Title: Protein content of the human HFE gastric epithelial cell line (rows 1–417 of 1671)

HFE is an immortalized human gastric epithelial cell line, used here as the parental, non-cancer comparison in a study of how the scaffold protein IQGAP1 shapes mitochondrial function through alternative splicing. This page covers the whole-cell proteome of the unmodified line grown in culture.

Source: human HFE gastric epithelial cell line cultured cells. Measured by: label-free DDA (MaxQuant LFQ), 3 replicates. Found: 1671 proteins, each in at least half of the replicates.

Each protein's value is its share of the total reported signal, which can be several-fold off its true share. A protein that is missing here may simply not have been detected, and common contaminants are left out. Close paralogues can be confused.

Vimentin (VIM): 6.3%; Actin, cytoplasmic 2 (ACTG1): 4.6%; Glyceraldehyde-3-phosphate dehydrogenase (GAPDH): 2.6%; Alpha-enolase (ENO1): 2.3%; Pyruvate kinase PKM (PKM): 2.2%; Myosin-9 (MYH9): 2.1%; Tubulin beta-4B chain (TUBB4B): 2%; Annexin A2 (ANXA2/ANXA2P2): 2%; Filamin-A (FLNA): 1.7%; Neuroblast differentiation-associated protein AHNAK (AHNAK): 1.4%; Heat shock cognate 71 kDa protein (HSPA8): 1.2%; Histone H4 (H4C1): 1.2%; Heat shock protein HSP 90-alpha (HSP90AA1): 1.2%; Histone H2B type 1-L (H2BC13/H2BC14/H2BC15/…): 0.95%; Triosephosphate isomerase (TPI1): 0.84%; Fructose-bisphosphate aldolase A (ALDOA): 0.83%; L-lactate dehydrogenase A chain (LDHA): 0.81%; Elongation factor 2 (EEF2): 0.72%; Filamin-B (FLNB): 0.71%.
Heat shock protein HSP 90-beta (HSP90AB1): 0.7%; Plectin (PLEC): 0.63%; Phosphoglycerate kinase 1 (PGK1): 0.63%; Peptidyl-prolyl cis-trans isomerase A (PPIA): 0.58%; Clathrin heavy chain 1 (CLTC): 0.52%; Endoplasmic reticulum chaperone BiP (HSPA5): 0.51%; Tubulin beta chain (TUBB): 0.49%; Profilin-1 (PFN1): 0.49%; Cofilin-1 (CFL1): 0.48%; Protein disulfide-isomerase A3 (PDIA3): 0.46%; 60 kDa heat shock protein, mitochondrial (HSPD1): 0.46%; Alpha-actinin-4 (ACTN4): 0.43%; Glucose-6-phosphate isomerase (GPI): 0.43%; 14-3-3 protein epsilon (YWHAE): 0.41%; Fatty acid synthase (FASN): 0.4%; Prelamin-A/C (LMNA): 0.39%; 14-3-3 protein zeta/delta (YWHAZ): 0.38%; Annexin A5 (ANXA5): 0.37%; Actin, alpha cardiac muscle 1 (ACTC1/ACTG2/ACTA1/…): 0.37%.
Transketolase (TKT): 0.36%; Ubiquitin-ribosomal protein eS31 fusion protein (RPS27A/UBC): 0.35%; Transitional endoplasmic reticulum ATPase (VCP): 0.34%; ATP synthase F(1) complex subunit beta, mitochondrial (ATP5F1B): 0.34%; Histone H1.4 (H1-4): 0.34%; Eukaryotic initiation factor 4A-I (EIF4A1): 0.33%; Heterogeneous nuclear ribonucleoproteins A2/B1 (HNRNPA2B1): 0.32%; Protein disulfide-isomerase (P4HB): 0.32%; Heterogeneous nuclear ribonucleoprotein K (HNRNPK): 0.31%; Peptidyl-prolyl cis-trans isomerase B (PPIB): 0.3%; Tropomyosin alpha-3 chain (TPM3): 0.29%; ATP synthase F(1) complex subunit alpha, mitochondrial (ATP5F1A): 0.28%; High mobility group protein B1 (HMGB1): 0.28%; DNA-dependent protein kinase catalytic subunit (PRKDC): 0.28%; Large ribosomal subunit protein uL4 (RPL4): 0.27%; Nucleolin (NCL): 0.27%; Endoplasmin (HSP90B1): 0.26%; Ezrin (EZR): 0.26%; Exportin-2 (CSE1L): 0.26%.
Peroxiredoxin-1 (PRDX1): 0.26%; Nucleoside diphosphate kinase B (NME2/NME2P1): 0.25%; Cytoplasmic dynein 1 heavy chain 1 (DYNC1H1): 0.25%; Talin-1 (TLN1): 0.25%; Phosphoglycerate mutase 1 (PGAM1): 0.24%; Heat shock 70 kDa protein 1B (HSPA1B/HSPA1A): 0.24%; Rho GDP-dissociation inhibitor 1 (ARHGDIA): 0.24%; Stress-70 protein, mitochondrial (HSPA9): 0.23%; Nucleophosmin (NPM1): 0.23%; Calreticulin (CALR): 0.22%; Ras GTPase-activating-like protein IQGAP1 (IQGAP1): 0.21%; Importin subunit beta-1 (KPNB1): 0.21%; T-complex protein 1 subunit beta (CCT2): 0.2%; Small ribosomal subunit protein RACK1 (RACK1): 0.2%; Heterogeneous nuclear ribonucleoprotein U (HNRNPU): 0.2%; Annexin A1 (ANXA1): 0.2%; Histone H1.2 (H1-2): 0.2%; L-lactate dehydrogenase B chain (LDHB): 0.19%; Spectrin alpha chain, non-erythrocytic 1 (SPTAN1): 0.19%.
Malate dehydrogenase, mitochondrial (MDH2): 0.19%; Small ribosomal subunit protein uS3 (RPS3): 0.19%; Matrin-3 (MATR3): 0.19%; Microtubule-associated protein 4 (MAP4): 0.19%; Galectin-1 (LGALS1): 0.19%; T-complex protein 1 subunit theta (CCT8): 0.19%; Polypyrimidine tract-binding protein 1 (PTBP1): 0.18%; 14-3-3 protein beta/alpha (YWHAB): 0.18%; Dihydropyrimidinase-related protein 3 (DPYSL3): 0.18%; Vinculin (VCL): 0.18%; X-ray repair cross-complementing protein 5 (XRCC5): 0.18%; Alpha-actinin-1 (ACTN1): 0.18%; X-ray repair cross-complementing protein 6 (XRCC6): 0.18%; Histone H1.5 (H1-5): 0.18%; Cytoskeleton-associated protein 4 (CKAP4): 0.17%; Small ribosomal subunit protein eS1 (RPS3A): 0.17%; Guanine nucleotide-binding protein G(i) subunit alpha-2 (GNAI2): 0.17%; Dolichyl-diphosphooligosaccharide--protein glycosyltransferase subunit 1 (RPN1): 0.17%; Microtubule-associated protein 1B (MAP1B): 0.17%.
Spectrin beta chain, non-erythrocytic 1 (SPTBN1): 0.17%; Gamma-enolase (ENO2): 0.16%; Importin-5 (IPO5): 0.16%; Glutathione S-transferase P (GSTP1): 0.16%; 14-3-3 protein theta (YWHAQ): 0.16%; Myosin light polypeptide 6 (MYL6): 0.16%; T-complex protein 1 subunit epsilon (CCT5): 0.16%; T-complex protein 1 subunit delta (CCT4): 0.16%; Adenylyl cyclase-associated protein 1 (CAP1): 0.16%; Elongation factor 1-delta (EEF1D): 0.16%; Large ribosomal subunit protein uL10 (RPLP0/RPLP0P6): 0.16%; Proliferation-associated protein 2G4 (PA2G4): 0.15%; Lamin-B1 (LMNB1): 0.15%; ATP-dependent RNA helicase A (DHX9): 0.15%; Y-box-binding protein 1 (YBX1): 0.15%; Probable ATP-dependent RNA helicase DDX5 (DDX5): 0.15%; Rab GDP dissociation inhibitor beta (GDI2): 0.15%; WD repeat-containing protein 1 (WDR1): 0.15%; Elongation factor 1-gamma (EEF1G): 0.15%.
Heat shock 70 kDa protein 4 (HSPA4): 0.15%; Neutral alpha-glucosidase AB (GANAB): 0.15%; Eukaryotic translation initiation factor 5A-1 (EIF5A/EIF5AL1/EIF5A2): 0.15%; T-complex protein 1 subunit gamma (CCT3): 0.14%; Large ribosomal subunit protein uL1 (RPL10A): 0.14%; T-complex protein 1 subunit eta (CCT7): 0.14%; Small ribosomal subunit protein eS8 (RPS8): 0.14%; Leucine-rich PPR motif-containing protein, mitochondrial (LRPPRC): 0.14%; Thymosin beta-10 (TMSB10): 0.14%; GTP-binding nuclear protein Ran (RAN): 0.14%; Ubiquitin carboxyl-terminal hydrolase isozyme L1 (UCHL1): 0.14%; Serpin H1 (SERPINH1): 0.14%; Heat shock protein beta-1 (HSPB1): 0.13%; Large ribosomal subunit protein uL18 (RPL5): 0.13%; T-complex protein 1 subunit zeta (CCT6A): 0.13%; Small ribosomal subunit protein uS15 (RPS13): 0.13%; Polyadenylate-binding protein 1 (PABPC1): 0.13%; Chloride intracellular channel protein 1 (CLIC1): 0.13%; Tubulin beta-6 chain (TUBB6): 0.13%.
Small ribosomal subunit protein uS2 (RPSA): 0.13%; Stress-induced-phosphoprotein 1 (STIP1): 0.13%; Protein disulfide-isomerase A4 (PDIA4): 0.13%; Small ribosomal subunit protein uS10 (RPS20): 0.13%; Poly(rC)-binding protein 1 (PCBP1): 0.13%; Heterogeneous nuclear ribonucleoprotein H (HNRNPH1): 0.13%; Interleukin enhancer-binding factor 3 (ILF3): 0.13%; Protein disulfide-isomerase A6 (PDIA6): 0.12%; Small ribosomal subunit protein uS7 (RPS5): 0.12%; Large ribosomal subunit protein uL11 (RPL12): 0.12%; Cullin-associated NEDD8-dissociated protein 1 (CAND1): 0.12%; T-complex protein 1 subunit alpha (TCP1): 0.12%; Tropomyosin alpha-4 chain (TPM4): 0.12%; Moesin (MSN): 0.12%; Transgelin-2 (TAGLN2): 0.12%; Heterogeneous nuclear ribonucleoprotein Q (SYNCRIP): 0.12%; Interleukin enhancer-binding factor 2 (ILF2): 0.11%; Prohibitin 1 (PHB1): 0.11%; Dolichyl-diphosphooligosaccharide--protein glycosyltransferase subunit 2 (RPN2): 0.11%.
ATP-citrate synthase (ACLY): 0.11%; Small ribosomal subunit protein eS17 (RPS17): 0.11%; Heterogeneous nuclear ribonucleoprotein M (HNRNPM): 0.11%; Nuclear mitotic apparatus protein 1 (NUMA1): 0.11%; Small ribosomal subunit protein uS11 (RPS14): 0.11%; Lamina-associated polypeptide 2, isoform alpha (TMPO): 0.11%; Large ribosomal subunit protein eL8 (RPL7A): 0.1%; Parkinson disease protein 7 (PARK7): 0.1%; Heterogeneous nuclear ribonucleoprotein L (HNRNPL): 0.1%; Catenin alpha-1 (CTNNA1): 0.1%; Microtubule-associated protein RP/EB family member 1 (MAPRE1): 0.1%; Eukaryotic translation initiation factor 2 subunit 3 (EIF2S3/EIF2S3B): 0.1%; Large ribosomal subunit protein uL3 (RPL3): 0.1%; Heterogeneous nuclear ribonucleoproteins C1/C2 (HNRNPC): 0.1%; Transcription intermediary factor 1-beta (TRIM28): 0.1%; Adenosylhomocysteinase (AHCY): 0.1%; Non-selective voltage-gated ion channel VDAC1 (VDAC1): 0.099%; Thymosin beta-4 (TMSB4X): 0.099%; Heterogeneous nuclear ribonucleoprotein A1 (HNRNPA1/HNRNPA1L2/HNRNPA1L3): 0.099%.
Eukaryotic translation initiation factor 6 (EIF6): 0.097%; Spliceosome RNA helicase DDX39B (DDX39B): 0.097%; Heat shock protein 105 kDa (HSPH1): 0.097%; Inosine-5'-monophosphate dehydrogenase 2 (IMPDH2): 0.096%; Proliferating cell nuclear antigen (PCNA): 0.096%; Chloride intracellular channel protein 4 (CLIC4): 0.096%; Reticulon-4 (RTN4): 0.095%; Calnexin (CANX): 0.095%; Small ribosomal subunit protein uS4 (RPS9): 0.094%; Extended synaptotagmin-1 (ESYT1): 0.094%; Ribosome-binding protein 1 (RRBP1): 0.094%; ATP-dependent 6-phosphofructokinase, platelet type (PFKP): 0.093%; Citrate synthase, mitochondrial (CS): 0.093%; Large ribosomal subunit protein uL22 (RPL17): 0.093%; Small ribosomal subunit protein uS9 (RPS16): 0.093%; Staphylococcal nuclease domain-containing protein 1 (SND1): 0.092%; Programmed cell death 6-interacting protein (PDCD6IP): 0.092%; Puromycin-sensitive aminopeptidase (NPEPPS): 0.091%; Tubulin beta-8 chain (TUBB8): 0.09%.
Trifunctional enzyme subunit alpha, mitochondrial (HADHA): 0.09%; Large ribosomal subunit protein uL13 (RPL13A/RPL13AP3): 0.089%; Leucine-rich repeat-containing protein 59 (LRRC59): 0.089%; Large ribosomal subunit protein P2 (RPLP2): 0.088%; Sarcoplasmic/endoplasmic reticulum calcium ATPase 2 (ATP2A2): 0.088%; ADP/ATP translocase 3 (SLC25A6): 0.087%; Calumenin (CALU): 0.087%; Pre-mRNA-processing factor 19 (PRPF19): 0.087%; Pre-mRNA-processing-splicing factor 8 (PRPF8): 0.086%; Nucleolar RNA helicase 2 (DDX21): 0.086%; Small ribosomal subunit protein eS7 (RPS7): 0.086%; Small ribosomal subunit protein uS5 (RPS2): 0.086%; 6-phosphogluconate dehydrogenase, decarboxylating (PGD): 0.086%; Nucleosome assembly protein 1-like 1 (NAP1L1): 0.085%; Large ribosomal subunit protein eL27 (RPL27): 0.085%; Stalled ribosome sensor GCN1 (GCN1): 0.085%; Malate dehydrogenase, cytoplasmic (MDH1): 0.084%; Sodium/potassium-transporting ATPase subunit alpha-1 (ATP1A1): 0.084%; Protein SET (SET): 0.084%.
Peroxiredoxin-2 (PRDX2): 0.083%; Septin-9 (SEPTIN9): 0.083%; Large ribosomal subunit protein uL6 (RPL9): 0.083%; Aspartate aminotransferase, mitochondrial (GOT2): 0.082%; Dihydropyrimidinase-related protein 2 (DPYSL2): 0.082%; Hypoxia up-regulated protein 1 (HYOU1): 0.082%; Caveolae-associated protein 1 (CAVIN1): 0.081%; Flap endonuclease 1 (FEN1): 0.081%; Large ribosomal subunit protein uL23 (RPL23A): 0.081%; Coatomer subunit beta (COPB1): 0.081%; Elongation factor Tu, mitochondrial (TUFM): 0.081%; Bifunctional glutamate/proline--tRNA ligase (EPRS1): 0.08%; C-1-tetrahydrofolate synthase, cytoplasmic (MTHFD1): 0.08%; Large ribosomal subunit protein eL18 (RPL18): 0.08%; Poly [ADP-ribose] polymerase 1 (PARP1): 0.08%; Nascent polypeptide-associated complex subunit alpha (NACA): 0.079%; Splicing factor, proline- and glutamine-rich (SFPQ): 0.079%; Bifunctional phosphoribosylaminoimidazole carboxylase/phosphoribosylaminoimidazole succinocarboxamide synthetase (PAICS): 0.079%; Coatomer subunit alpha (COPA): 0.078%.
Serine/threonine-protein phosphatase 2A 65 kDa regulatory subunit A alpha isoform (PPP2R1A): 0.077%; Non-POU domain-containing octamer-binding protein (NONO): 0.077%; Plastin-3 (PLS3): 0.077%; Small ribosomal subunit protein uS13 (RPS18): 0.076%; Myosin regulatory light chain 12A (MYL12A/MYL12B): 0.076%; Trifunctional purine biosynthetic protein adenosine-3 (GART): 0.076%; Splicing factor 3B subunit 2 (SF3B2): 0.076%; Glucose-6-phosphate 1-dehydrogenase (G6PD): 0.075%; Large ribosomal subunit protein uL14 (RPL23): 0.075%; Small ribosomal subunit protein eS4, X isoform (RPS4X): 0.075%; U5 small nuclear ribonucleoprotein 200 kDa helicase (SNRNP200): 0.075%; ADP-ribosylation factor 1 (ARF1/ARF3): 0.075%; Complement component 1 Q subcomponent-binding protein, mitochondrial (C1QBP): 0.075%; Eukaryotic translation initiation factor 4 gamma 1 (EIF4G1): 0.074%; Vigilin (HDLBP): 0.074%; Elongation factor 1-beta (EEF1B2): 0.074%; RNA-binding protein FUS (FUS): 0.074%; FACT complex subunit SPT16 (SUPT16H): 0.074%; Carbonyl reductase [NADPH] 1 (CBR1): 0.073%.
116 kDa U5 small nuclear ribonucleoprotein component (EFTUD2): 0.073%; Integrin beta-1 (ITGB1): 0.073%; PDZ and LIM domain protein 1 (PDLIM1): 0.072%; Acidic leucine-rich nuclear phosphoprotein 32 family member A (ANP32A): 0.072%; Ras GTPase-activating protein-binding protein 1 (G3BP1): 0.071%; Solute carrier family 25 member 3 (SLC25A3): 0.071%; Heterogeneous nuclear ribonucleoprotein F (HNRNPF): 0.071%; Phosphatidylethanolamine-binding protein 1 (PEBP1): 0.07%; UDP-glucose 6-dehydrogenase (UGDH): 0.07%; Heterogeneous nuclear ribonucleoprotein R (HNRNPR): 0.07%; AP-2 complex subunit beta (AP2B1): 0.07%; Importin subunit alpha-1 (KPNA2): 0.07%; Annexin A6 (ANXA6): 0.07%; Protein arginine N-methyltransferase 1 (PRMT1): 0.07%; 26S proteasome non-ATPase regulatory subunit 1 (PSMD1): 0.069%; Acetyl-CoA acetyltransferase, cytosolic (ACAT2): 0.069%; Small ribosomal subunit protein eS6 (RPS6): 0.068%; Heterogeneous nuclear ribonucleoprotein D0 (HNRNPD): 0.067%; Core histone macro-H2A.1 (MACROH2A1): 0.067%.
Splicing factor 3B subunit 1 (SF3B1): 0.067%; Small ribosomal subunit protein eS12 (RPS12): 0.066%; Acidic leucine-rich nuclear phosphoprotein 32 family member B (ANP32B): 0.066%; FACT complex subunit SSRP1 (SSRP1): 0.065%; Actin-related protein 3 (ACTR3): 0.065%; 10 kDa heat shock protein, mitochondrial (HSPE1): 0.064%; Eukaryotic translation initiation factor 3 subunit A (EIF3A): 0.064%; Enoyl-CoA hydratase, mitochondrial (ECHS1): 0.064%; Large ribosomal subunit protein uL2 (RPL8): 0.064%; Nuclear autoantigenic sperm protein (NASP): 0.064%; Eukaryotic initiation factor 4A-III (EIF4A3): 0.064%; Myristoylated alanine-rich C-kinase substrate (MARCKS): 0.064%; Large ribosomal subunit protein eL22 (RPL22): 0.064%; Serine/threonine-protein phosphatase PP1-alpha catalytic subunit (PPP1CA): 0.063%; Ribonuclease inhibitor (RNH1): 0.062%; Importin-7 (IPO7): 0.062%; Prohibitin-2 (PHB2): 0.062%; Alanine--tRNA ligase, cytoplasmic (AARS1): 0.061%; Nuclear migration protein nudC (NUDC): 0.061%.
GMP synthase [glutamine-hydrolyzing] (GMPS): 0.061%; THO complex subunit 4 (ALYREF): 0.06%; Lamin-B2 (LMNB2): 0.06%; Large ribosomal subunit protein uL30 (RPL7): 0.06%; Perilipin-3 (PLIN3): 0.06%; Exportin-1 (XPO1): 0.06%; Collagen alpha-1(I) chain (COL1A1): 0.06%; Transcription factor BTF3 (BTF3): 0.06%; Far upstream element-binding protein 2 (KHSRP): 0.059%; CD44 antigen (CD44): 0.058%; Glucosidase 2 subunit beta (PRKCSH): 0.057%; 3-hydroxyacyl-CoA dehydrogenase type-2 (HSD17B10): 0.057%; RNA-splicing ligase RtcB homolog (RTCB): 0.056%; Serine-threonine kinase receptor-associated protein (STRAP): 0.056%; High mobility group protein HMG-I/HMG-Y (HMGA1): 0.055%; F-actin-capping protein subunit beta (CAPZB): 0.055%; Peptidyl-prolyl cis-trans isomerase FKBP4 (FKBP4): 0.055%; Protein S100-A10 (S100A10): 0.055%; Bifunctional purine biosynthesis protein ATIC (ATIC): 0.055%.
RuvB-like 1 (RUVBL1): 0.054%; Brain acid soluble protein 1 (BASP1): 0.054%; Small nuclear ribonucleoprotein Sm D1 (SNRPD1): 0.054%; Splicing factor 3B subunit 3 (SF3B3): 0.053%; Coatomer subunit beta' (COPB2): 0.053%; Arginine--tRNA ligase, cytoplasmic (RARS1): 0.053%; Activator of 90 kDa heat shock protein ATPase homolog 1 (AHSA1): 0.053%; Small ribosomal subunit protein uS17 (RPS11): 0.052%; Septin-2 (SEPTIN2): 0.052%; Coatomer subunit gamma-1 (COPG1): 0.051%; Kinesin-1 heavy chain (KIF5B): 0.051%; Ras-related protein Rap-1b (RAP1B/RAP1BL): 0.051%; Cytochrome b-c1 complex subunit 1, mitochondrial (UQCRC1): 0.051%; KH domain-containing, RNA-binding, signal transduction-associated protein 1 (KHDRBS1): 0.05%; Transaldolase (TALDO1): 0.05%; Ras-related protein Rab-1A (RAB1A): 0.05%; Glutamine--tRNA ligase (QARS1): 0.049%; D-3-phosphoglycerate dehydrogenase (PHGDH): 0.049%; Very long-chain specific acyl-CoA dehydrogenase, mitochondrial (ACADVL): 0.049%.
Ran-specific GTPase-activating protein (RANBP1): 0.049%; Small ribosomal subunit protein eS10 (RPS10/RPS10P5): 0.049%; Multifunctional protein CAD (CAD): 0.049%; 26S proteasome regulatory subunit 7 (PSMC2): 0.049%; Calcyclin-binding protein (CACYBP): 0.048%; 26S proteasome regulatory subunit 6B (PSMC4): 0.048%; Asparagine--tRNA ligase, cytoplasmic (NARS1): 0.048%; Tyrosine--tRNA ligase, cytoplasmic (YARS1): 0.048%; Valine--tRNA ligase (VARS1): 0.048%; Nucleolar protein 56 (NOP56): 0.048%; ATP-dependent RNA helicase DDX1 (DDX1): 0.048%; ATP-dependent RNA helicase DDX3X (DDX3X): 0.047%; 26S proteasome non-ATPase regulatory subunit 2 (PSMD2): 0.047%; Methionine--tRNA ligase, cytoplasmic (MARS1): 0.047%; ADP/ATP translocase 2 (SLC25A5): 0.047%; Glycine--tRNA ligase (GARS1): 0.047%; Ras-related C3 botulinum toxin substrate 1 (RAC1): 0.046%; Chromobox protein homolog 3 (CBX3): 0.046%; Hepatoma-derived growth factor (HDGF): 0.046%.
Hsp90 co-chaperone Cdc37 (CDC37): 0.046%; ATP-dependent DNA helicase Q1 (RECQL): 0.046%; Myosin-10 (MYH10): 0.046%; DNA replication licensing factor MCM7 (MCM7): 0.046%; Ribonucleoside-diphosphate reductase large subunit (RRM1): 0.046%; 26S proteasome non-ATPase regulatory subunit 3 (PSMD3): 0.045%; DNA replication licensing factor MCM4 (MCM4): 0.045%; 14-3-3 protein eta (YWHAH): 0.045%; Cytochrome b-c1 complex subunit 2, mitochondrial (UQCRC2): 0.045%; Splicing factor U2AF 65 kDa subunit (U2AF2): 0.045%; Septin-7 (SEPTIN7): 0.045%; F-actin-capping protein subunit alpha-2 (CAPZA2): 0.045%; Peroxiredoxin-5, mitochondrial (PRDX5): 0.044%; 26S proteasome non-ATPase regulatory subunit 11 (PSMD11): 0.044%; Synaptic vesicle membrane protein VAT-1 homolog (VAT1): 0.044%; Ubiquitin carboxyl-terminal hydrolase 14 (USP14): 0.044%; Inorganic pyrophosphatase (PPA1): 0.044%; Aspartate--tRNA ligase, cytoplasmic (DARS1): 0.044%; 26S proteasome regulatory subunit 6A (PSMC3): 0.044%.
Nucleoprotein TPR (TPR): 0.044%; Lon protease homolog, mitochondrial (LONP1): 0.044%; Caldesmon (CALD1): 0.044%; Ras-related protein Rab-14 (RAB14): 0.044%; Drebrin (DBN1): 0.044%; Proteasome subunit alpha type-5 (PSMA5): 0.044%; Cyclin-dependent kinase 1 (CDK1): 0.044%; Large ribosomal subunit protein uL5 (RPL11): 0.044%; Peroxisomal multifunctional enzyme type 2 (HSD17B4): 0.044%; Small nuclear ribonucleoprotein Sm D3 (SNRPD3): 0.043%; ATP synthase peripheral stalk subunit OSCP, mitochondrial (ATP5PO): 0.043%; Large ribosomal subunit protein eL30 (RPL30): 0.043%; Leucine--tRNA ligase, cytoplasmic (LARS1): 0.043%; Activated RNA polymerase II transcriptional coactivator p15 (SUB1): 0.043%; NADH-cytochrome b5 reductase 3 (CYB5R3): 0.043%; Large ribosomal subunit protein eL21 (RPL21): 0.043%; Probable ATP-dependent RNA helicase DDX17 (DDX17): 0.043%; Thioredoxin domain-containing protein 5 (TXNDC5): 0.042%; Tryptophan--tRNA ligase, cytoplasmic (WARS1): 0.042%.
RuvB-like 2 (RUVBL2): 0.042%; Non-selective voltage-gated ion channel VDAC2 (VDAC2): 0.042%; Tubulin-specific chaperone A (TBCA): 0.042%; Glutaredoxin-3 (GLRX3): 0.042%; Peroxiredoxin-6 (PRDX6): 0.042%; Phosphoglucomutase-1 (PGM1): 0.042%; Large ribosomal subunit protein eL13 (RPL13): 0.042%; Tubulin beta-2A chain (TUBB2A/TUBB2B): 0.042%; F-actin-capping protein subunit alpha-1 (CAPZA1): 0.041%; LIM and SH3 domain protein 1 (LASP1): 0.041%; Isoleucine--tRNA ligase, cytoplasmic (IARS1): 0.041%; Small ribosomal subunit protein uS8 (RPS15A): 0.04%; Small ribosomal subunit protein eS21 (RPS21): 0.04%; Eukaryotic translation initiation factor 1 (EIF1): 0.04%; Charged multivesicular body protein 4b (CHMP4B): 0.04%; Prolyl 4-hydroxylase subunit alpha-2 (P4HA2): 0.04%; Guanine nucleotide-binding protein G(I)/G(S)/G(T) subunit beta-1 (GNB1): 0.04%; Cytosolic acyl coenzyme A thioester hydrolase (ACOT7): 0.04%; Eukaryotic translation initiation factor 2 subunit 1 (EIF2S1): 0.04%.
Src substrate cortactin (CTTN): 0.04%; Protein DEK (DEK): 0.039%; DNA replication licensing factor MCM3 (MCM3): 0.039%; Small ribosomal subunit protein eS25 (RPS25): 0.039%; Chromodomain-helicase-DNA-binding protein 4 (CHD4): 0.039%; Thioredoxin-dependent peroxide reductase, mitochondrial (PRDX3): 0.039%; DNA replication licensing factor MCM5 (MCM5): 0.038%; Hexokinase-1 (HK1): 0.038%; Septin-11 (SEPTIN11): 0.038%; Eukaryotic translation initiation factor 3 subunit C (EIF3C/EIF3CL): 0.038%; EH domain-containing protein 1 (EHD1): 0.038%; Peptidyl-prolyl cis-trans isomerase FKBP1A (FKBP1A): 0.038%; Cell division control protein 42 homolog (CDC42): 0.038%; Large ribosomal subunit protein uL15 (RPL27A): 0.038%; Galectin-3 (LGALS3): 0.037%; Eukaryotic peptide chain release factor subunit 1 (ETF1): 0.037%; Prothymosin alpha (PTMA): 0.037%; Protein Niban 2 (NIBAN2): 0.037%.

Vimentin tops the list, followed by actin, filamins A and B, plectin, myosin-9 and glycolytic enzymes, a cytoskeletal profile typical of cells with mesenchymal features. The simple epithelial keratins 8 and 18, abundant in gastric cancer lines, are barely detected here, so this line behaves more like a mesenchymal-type cell than a classic glandular epithelium in culture.